# CRAT – Carn_acyltransf domain-containing protein, Gallus gallus

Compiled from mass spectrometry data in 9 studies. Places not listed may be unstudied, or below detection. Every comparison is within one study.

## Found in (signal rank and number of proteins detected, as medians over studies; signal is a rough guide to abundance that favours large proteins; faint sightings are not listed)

- liver — no. 540 of 3300 (2 studies, 310 to 770)
- breast muscle — no. 420 of 1300 (1 study)
- DT40 cells — no. 2500 of 5100 (2 studies, 2500 to 2600)
- brain — no. 2900 of 6300 (1 study)

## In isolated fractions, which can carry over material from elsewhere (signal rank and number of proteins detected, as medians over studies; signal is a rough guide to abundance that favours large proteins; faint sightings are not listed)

- pectoralis major muscle, sarcoplasmic reticulum — no. 430 of 1700 (1 study)

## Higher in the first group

- chondrogenic micromass cultures from chicken embryonic limb bud chondroprogenitor cells | day 15 vs day 1 of chondrogenic culture | 3x (n=3)
- chondrogenic micromass cultures from chicken embryonic limb bud chondroprogenitor cells | day 6 vs day 1 of chondrogenic culture | 2.7x (n=3)

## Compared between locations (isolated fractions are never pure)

- Gallus gallus embryo cells | migrasomes (trypsin) vs cell body | 1.4x higher (n=2)